Neurolysin, mitochondrial (NLN) in Bos taurus

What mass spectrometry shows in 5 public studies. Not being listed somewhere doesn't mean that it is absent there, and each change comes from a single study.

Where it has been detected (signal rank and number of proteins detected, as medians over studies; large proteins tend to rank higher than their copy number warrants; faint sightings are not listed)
* kidney: no. 1500 of 5200 (1 study)
* submandibular gland: no. 1800 of 3100 (1 study)
* myoblasts: no. 2300 of 4800 (1 study)
* granulosa cells: no. 2300 of 4100 (1 study)
* testis: no. 2700 of 4400 (1 study)